Title: Small ribosomal subunit protein eS17 (RPS17), Gallus gallus [P08636]

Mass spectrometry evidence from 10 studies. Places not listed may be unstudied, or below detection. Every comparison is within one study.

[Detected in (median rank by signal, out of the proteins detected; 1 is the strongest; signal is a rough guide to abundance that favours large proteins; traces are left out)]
  midbrain | rank 170 of 5800 (1 study)
  egg tooth | rank 240 of 1400 (1 study)
  liver | rank 380 of 3300 (2 studies, 300 to 460)
  upper beak epithelium | rank 270 of 1500 (1 study)
  brain | rank 800 of 6300 (1 study)
  DT40 cells | rank 790 of 5100 (2 studies, 190 to 1400)
  DF-1 cells (Gallus gallus with Infectious bursal disease virus) | rank 650 of 2900 (1 study)
  DF-1 cells | rank 860 of 2800 (1 study)
  breast muscle | rank 660 of 1300 (1 study)
  skeletal muscle | rank 620 of 1000 (1 study)
  bursa of Fabricius (Gallus gallus with Reticuloendotheliosis virus) | rank 1600 of 5600 (1 study)

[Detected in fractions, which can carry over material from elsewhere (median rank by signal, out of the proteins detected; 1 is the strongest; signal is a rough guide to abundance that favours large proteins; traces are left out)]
  DT40 cells, chromatin | rank 530 of 4200 (1 study)